== MICOS complex subunit MIC60 (OsJ_16326), Oryza sativa ==

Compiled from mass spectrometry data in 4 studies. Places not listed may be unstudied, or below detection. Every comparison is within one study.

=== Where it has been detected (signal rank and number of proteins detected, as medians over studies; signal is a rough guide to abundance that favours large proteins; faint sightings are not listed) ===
- cultured cells  #1100 of 1900 (1 study)
- seed  #2800 of 6000 (1 study)
- leaf  #5100 of 7800 (3 studies, 4100 to 5700)

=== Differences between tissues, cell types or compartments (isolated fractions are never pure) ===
- seed vs leaf [Oryza sativa]: 1.5x higher (n=3)